== Methanococcus maripaludis idsA – Bifunctional short chain isoprenyl diphosphate synthase ==

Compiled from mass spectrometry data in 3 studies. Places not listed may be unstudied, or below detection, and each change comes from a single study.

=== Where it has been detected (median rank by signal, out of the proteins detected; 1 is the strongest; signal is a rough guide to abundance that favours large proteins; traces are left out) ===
- cultured cells	no. 300 of 730 (3 studies, 290 to 310)
- cultured cells (Methanococcus maripaludis with Desulfovibrio vulgaris)	no. 1300 of 3000 (1 study)

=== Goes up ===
- HR2 coculture sample 300 vs ancestral coculture [syntrophic coculture of Methanococcus maripaludis and Desulfovibrio vulgaris]: 1.8x (n=5)